# PTGR1 (15-oxoprostaglandin 13-reductase) in Gallus gallus [F1NCM5]

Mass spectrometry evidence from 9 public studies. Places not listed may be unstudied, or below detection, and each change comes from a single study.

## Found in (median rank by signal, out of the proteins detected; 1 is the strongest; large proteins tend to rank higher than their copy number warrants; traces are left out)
liver: rank 340 of 3300 (2 studies, 200 to 480)
bursa of Fabricius (Gallus gallus with Reticuloendotheliosis virus): rank 750 of 5600 (1 study)
brain: rank 1200 of 6300 (1 study)
midbrain: rank 1200 of 5800 (1 study)
chondrogenic micromass culture: rank 1300 of 5900 (1 study)
skeletal muscle: rank 610 of 1000 (1 study)
DT40 cells: rank 2400 of 5100 (2 studies, 2300 to 2600)

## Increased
day 6 vs day 1 of chondrogenic culture [chondrogenic micromass cultures from chicken embryonic limb bud chondroprogenitor cells]: 1.8-fold (n=3)

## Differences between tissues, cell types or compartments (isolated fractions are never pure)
migrasomes (trypsin) vs cell body [Gallus gallus embryo cells]: 1.4-fold lower (n=2)